# Glycerol-3-phosphate dehydrogenase [NAD(+)] 2 (GPD2) in Candida albicans

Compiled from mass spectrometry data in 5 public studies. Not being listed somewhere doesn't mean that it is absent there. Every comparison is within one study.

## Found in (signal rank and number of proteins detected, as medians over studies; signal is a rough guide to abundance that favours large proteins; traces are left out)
- cultured cells [#470 of 3600 (3 studies, 250 to 610)]
- bone marrow-derived macrophages (Mus musculus with Candida albicans) [#1900 of 9300 (1 study)]

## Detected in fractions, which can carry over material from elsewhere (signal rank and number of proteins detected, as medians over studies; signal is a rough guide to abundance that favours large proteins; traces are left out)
- cultured cells, mitochondria [#290 of 2000 (1 study)]

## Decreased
- Candida albicans SC5314 cells; Spider medium vs YNB minimal medium: 5.5x (n=4)